Title: Cell-surface proteome of mouse M1 myeloid leukemia cells overexpressing MARCH1 versus vector control

MARCH1 is a membrane-associated RING-CH E3 ubiquitin ligase best known for removing MHC class II and CD86 from the surface of antigen-presenting cells by ubiquitin-dependent internalization. Here it was overexpressed in the mouse M1 myeloid leukemia line and compared with cells carrying an empty vector. Surface glycoproteins were biotinylated through their sialic acids on intact cells and captured on streptavidin.

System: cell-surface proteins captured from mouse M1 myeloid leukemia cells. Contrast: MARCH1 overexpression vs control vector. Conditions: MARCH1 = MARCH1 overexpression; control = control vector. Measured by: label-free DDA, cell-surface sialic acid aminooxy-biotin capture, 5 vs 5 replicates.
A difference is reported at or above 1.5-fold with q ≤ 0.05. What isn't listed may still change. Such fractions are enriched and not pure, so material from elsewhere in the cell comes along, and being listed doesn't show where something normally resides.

Of 813 proteins tested, 38 were higher and 71 lower in “MARCH1” than in “control”.

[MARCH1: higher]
* Abcg2 – Broad substrate specificity ATP-binding cassette transporter ABCG2 — 11x, 5/5 agree, q=6e-09
* Cd200r5 – Cell surface glycoprotein CD200 receptor 5 — 5x, 5/5 agree, q=3e-05
* Ptgs1 – Prostaglandin G/H synthase 1 — 2.7x, 5/5 agree, q=3e-06
* Csf1r – Macrophage colony-stimulating factor 1 receptor — 2.6x, 5/5 agree, q=2e-06
* Cr2 – Complement receptor type 2 — 2.4x, 5/5 agree, q=3e-05
* Tmem63a – Mechanosensitive cation channel TMEM63A — 2.3x, 5/5 agree, q=2e-05
* Tgoln1/Tgoln2 – Trans-Golgi network integral membrane protein 1 — 2.3x, 2/2 agree, q=0.0001
* Epha7 – Ephrin type-A receptor 7 — 2.2x, 5/5 agree, q=0.0003
* P2rx7 – P2X purinoceptor 7 — 2.2x, 5/5 agree, q=6e-07
* Adgre1 – Adhesion G protein-coupled receptor E1 — 2.2x, 5/5 agree, q=2e-06
* P2ry13 – P2Y purinoceptor 13 — 2.1x, 5/5 agree, q=0.0005
* Flrt3 – Leucine-rich repeat transmembrane protein FLRT3 — 2x, 5/5 agree, q=2e-06
* Sema4c – Semaphorin-4C — 1.9x, 5/5 agree, q=0.01
* Pals2 – Protein PALS2 — 1.9x, 5/5 agree, q=0.002
* Tlr2 – Toll-like receptor 2 — 1.9x, 5/5 agree, q=2e-05
* Susd1 – Sushi domain containing 1 — 1.8x, 5/5 agree, q=0.0003
* Ly75 – Lymphocyte antigen 75 — 1.7x, 5/5 agree, q=3e-05
* Tspan5 – Tetraspanin-5 — 1.7x, 4/4 agree, q=0.0005
* Tmem181a – Transmembrane protein 181A — 1.7x, 5/5 agree, q=4e-05
* Kct2 – Keratinocyte-associated transmembrane protein 2 — 1.6x, 4/4 agree, q=8e-05
* Adam15 – Disintegrin and metalloproteinase domain-containing protein 15 — 1.6x, 5/5 agree, q=0.0003
* Itgb5 – Integrin beta-5 — 1.6x, 5/5 agree, q=0.03
* Amigo1 – Amphoterin-induced protein 1 — 1.6x, 5/5 agree, q=8e-05
* Itgav – Integrin alpha-V — 1.6x, 5/5 agree, q=2e-05
* Hyal2 – Hyaluronidase-2 — 1.6x, 5/5 agree, q=4e-05
* Itga6 – Integrin alpha-6 — 1.6x, 5/5 agree, q=4e-06
* Cd200r1 – Cell surface glycoprotein CD200 receptor 1 — 1.6x, 5/5 agree, q=0.001
* Adam10 – Disintegrin and metalloproteinase domain-containing protein 10 — 1.5x, 5/5 agree, q=1e-05
* Crlf2 – Cytokine receptor-like factor 2 — 1.5x, 5/5 agree, q=3e-05
* Itga1 – Integrin alpha-1 — 1.5x, 4/5 agree, q=0.03
* Itgb3 – Integrin beta-3 — 1.5x, 5/5 agree, q=3e-05

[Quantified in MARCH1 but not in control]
* Bst2 – Bone marrow stromal antigen 2 — 4/5 replicates
* Rab14 – Ras-related protein Rab-14 — 4/5 replicates
* Plpp2 – Phospholipid phosphatase 2 — 4/5 replicates
* Brd4 – Bromodomain-containing protein 4 — 4/5 replicates
* Atp1a3 – Sodium/potassium-transporting ATPase subunit alpha-3 — 4/5 replicates
* Mcf2l – Guanine nucleotide exchange factor DBS — 4/5 replicates
* Npc1 – NPC intracellular cholesterol transporter 1 — 4/5 replicates

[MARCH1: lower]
* Scart2 – SCART2 splice variant B — 6.6x, 4/4 agree, q=3e-05
* Cd2 – T-cell surface antigen CD2 — 4x, 5/5 agree, q=2e-05
* Slc7a7 – Y+L amino acid transporter 1 — 4x, 4/4 agree, q=9e-08
* Nrcam – Neuronal cell adhesion molecule — 3.5x, 4/4 agree, q=7e-05
* Ldlrad4 – Low-density lipoprotein receptor class A domain-containing protein 4 — 3.1x, 4/4 agree, q=0.001
* Gpr183 – G-protein coupled receptor 183 — 3.1x, 4/4 agree, q=7e-06
* Lgals3bp – Galectin-3-binding protein — 3.1x, 5/5 agree, q=2e-05
* Pecam1 – Platelet endothelial cell adhesion molecule — 3x, 5/5 agree, q=8e-07
* Cd28 – T-cell-specific surface glycoprotein CD28 — 2.7x, 5/5 agree, q=9e-06
* Plxnb2 – Plexin-B2 — 2.5x, 5/5 agree, q=2e-08
* Itgax – Integrin alpha-X — 2.4x, 5/5 agree, q=2e-06
* Mgrg1 – Mas-related G protein-coupled receptor g1 — 2.3x, 5/5 agree, q=4e-05
* Havcr2 – Hepatitis A virus cellular receptor 2 homolog — 2.3x, 5/5 agree, q=7e-05
* Cd96 – T-cell surface protein tactile — 2.2x, 5/5 agree, q=8e-07
* Ech1 – Delta(3,5)-Delta(2,4)-dienoyl-CoA isomerase, mitochondrial — 2.1x, 5/5 agree, q=0.003
* Clec12a – C-type lectin domain family 12 member A — 2.1x, 5/5 agree, q=0.006
* Ero1a – ERO1-like protein alpha — 2.1x, 5/5 agree, q=2e-06
* Dkc1 – H/ACA ribonucleoprotein complex subunit DKC1 — 2.1x, 5/5 agree, q=6e-05
* Igf1r – Insulin-like growth factor 1 receptor — 2x, 5/5 agree, q=3e-06
* L1cam – Neural cell adhesion molecule L1 — 2x, 5/5 agree, q=7e-06
* Mfge8 – Lactadherin — 1.9x, 5/5 agree, q=8e-07
* Notch1 – Neurogenic locus notch homolog protein 1 — 1.9x, 5/5 agree, q=3e-05
* Itgb7 – Integrin beta-7 — 1.9x, 5/5 agree, q=3e-06
* Thrap3 – Thyroid hormone receptor-associated protein 3 — 1.9x, 5/5 agree, q=0.0004
* Cd5 – T-cell surface glycoprotein CD5 — 1.9x, 4/4 agree, q=2e-06
* Tcof1 – Treacle protein — 1.9x, 5/5 agree, q=6e-06
* Slc43a2 – Large neutral amino acids transporter small subunit 4 — 1.9x, 5/5 agree, q=3e-05
* Slc14a1 – Urea transporter 1 — 1.8x, 5/5 agree, q=1e-05
* Nucb1 – Nucleobindin-1 — 1.8x, 5/5 agree, q=8e-05
* Tmed9 – Transmembrane emp24 domain-containing protein 9 — 1.8x, 5/5 agree, q=0.0002
* Nsf – Vesicle-fusing ATPase — 1.8x, 4/5 agree, q=0.04
* Q3U7U4 – Transmembrane protein C1orf162 homolog — 1.8x, 5/5 agree, q=0.0002
* Pc – Pyruvate carboxylase, mitochondrial — 1.7x, 5/5 agree, q=9e-06
* Tecr – Very-long-chain enoyl-CoA reductase — 1.7x, 3/3 agree, q=0.001
* Fkbp2 – Peptidyl-prolyl cis-trans isomerase FKBP2 — 1.7x, 4/4 agree, q=0.006
* Tmem119 – Transmembrane protein 119 — 1.7x, 5/5 agree, q=0.001
* Mxra8 – Matrix remodeling-associated protein 8 — 1.7x, 4/4 agree, q=3e-05
* Pld4 – 5'-3' exonuclease PLD4 — 1.7x, 5/5 agree, q=0.0004
* Anxa2 – Annexin A2 — 1.6x, 5/5 agree, q=0.0002
* Lbr – Delta(14)-sterol reductase LBR — 1.6x, 5/5 agree, q=0.0008
* Cd7 – T-cell antigen CD7 — 1.6x, 5/5 agree, q=1e-05
* B4galnt1 – Beta-1,4 N-acetylgalactosaminyltransferase 1 — 1.6x, 5/5 agree, q=0.0003
* Tmx3 – Protein disulfide-isomerase TMX3 — 1.6x, 5/5 agree, q=3e-05
* H2-L – H-2 class I histocompatibility antigen, L-D alpha chain — 1.6x, 5/5 agree, q=0.003
* Oat – Ornithine aminotransferase, mitochondrial — 1.6x, 5/5 agree, q=3e-05
* Tm9sf5 – Transmembrane 9 superfamily member — 1.6x, 5/5 agree, q=0.01
* Ahnak – AHNAK nucleoprotein — 1.6x, 5/5 agree, q=2e-05
* Aldh2 – Aldehyde dehydrogenase, mitochondrial — 1.6x, 5/5 agree, q=0.0008
* Scp2 – Sterol carrier protein 2 — 1.5x, 5/5 agree, q=0.0003
* Gnptab – N-acetylglucosamine-1-phosphotransferase subunits alpha/beta — 1.5x, 5/5 agree, q=0.001
* Hnrnpa3 – Heterogeneous nuclear ribonucleoprotein A3 — 1.5x, 4/4 agree, q=0.02
* Prp4k – Serine/threonine-protein kinase PRP4 homolog — 1.5x, 4/4 agree, q=0.01
* Mdh2 – Malate dehydrogenase, mitochondrial — 1.5x, 5/5 agree, q=0.004
* Fcgr4 – Low affinity immunoglobulin gamma Fc region receptor III-A — 1.5x, 4/4 agree, q=0.0005
* Hspa5 – Endoplasmic reticulum chaperone BiP — 1.5x, 5/5 agree, q=5e-05
* H2-D1 – H2-D1 protein — 1.5x, 5/5 agree, q=8e-06
* Txndc5 – Thioredoxin domain-containing protein 5 — 1.5x, 5/5 agree, q=0.0004
* Pfkp – ATP-dependent 6-phosphofructokinase, platelet type — 1.5x, 5/5 agree, q=0.001

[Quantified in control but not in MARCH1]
* Lap3 – Cytosol aminopeptidase — 4/5 replicates
* Adgre5 – Adhesion G protein-coupled receptor E5 — 5/5 replicates
* Tm2d2 – TM2 domain-containing protein 2 — 5/5 replicates
* Jaml – Junctional adhesion molecule-like — 5/5 replicates
* Ptprf – Receptor-type tyrosine-protein phosphatase F — 5/5 replicates
* Hm13 – Signal peptide peptidase — 5/5 replicates
* Tmed1 – Transmembrane emp24 domain-containing protein 1 — 5/5 replicates
* Spcs3 – Signal peptidase complex subunit 3 — 5/5 replicates
* Procr – Endothelial protein C receptor — 5/5 replicates
* Def6 – Differentially expressed in FDCP 6 — 4/5 replicates
* Lsp1 – Lymphocyte-specific protein 1 — 4/5 replicates
* Cd93 – Complement component C1q receptor — 5/5 replicates
* Atp8b4 – Phospholipid-transporting ATPase — 4/5 replicates

Decreases dominate and fall mainly on surface receptors and adhesion molecules, among them CD2, CD28, CD5, CD96, PECAM-1, integrins alpha-X and beta-7, and the IGF-1 receptor, which fits ligase-driven removal from the surface. Increases such as Abcg2 (about tenfold), Csf1r and the macrophage marker Adgre1 cannot come from direct ubiquitination. They are more likely indirect effects or differences between the overexpressing line and the vector line.